PA14_21900, Putative HAD-superfamily hydrolase in Pseudomonas aeruginosa [A0A0H2ZDT3]

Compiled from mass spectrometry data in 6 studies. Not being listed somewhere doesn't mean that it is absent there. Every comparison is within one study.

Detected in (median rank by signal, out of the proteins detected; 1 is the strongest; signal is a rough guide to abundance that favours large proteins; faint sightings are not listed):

- cultured cells [rank 960 of 2600 (6 studies, 720 to 1600)]
- pellicle biofilm [rank 1100 of 1800 (1 study)]

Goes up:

- nutrient-replete growth vs 48 h nitrogen starvation — Pseudomonas aeruginosa UCBPP-PA14 cells in MOPS minimal medium — 1.6-fold (n=4)